# Akkermansia muciniphila Amuc_1426, Uncharacterized protein

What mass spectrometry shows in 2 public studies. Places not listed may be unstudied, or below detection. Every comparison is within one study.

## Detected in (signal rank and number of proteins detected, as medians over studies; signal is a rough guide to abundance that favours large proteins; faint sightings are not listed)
  cultured cells — #920 of 1500 (1 study)

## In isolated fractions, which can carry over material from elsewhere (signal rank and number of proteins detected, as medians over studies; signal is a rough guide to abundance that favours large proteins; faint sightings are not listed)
  cultured cells, EV-free supernatant — #86 of 1000 (1 study)
  cultured cells, extracellular vesicles — #100 of 1200 (1 study)

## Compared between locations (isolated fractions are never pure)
  secreted fractions of Akkermansia muciniphila culture medium; extracellular vesicles vs EV-free supernatant: 2.2-fold lower (n=3)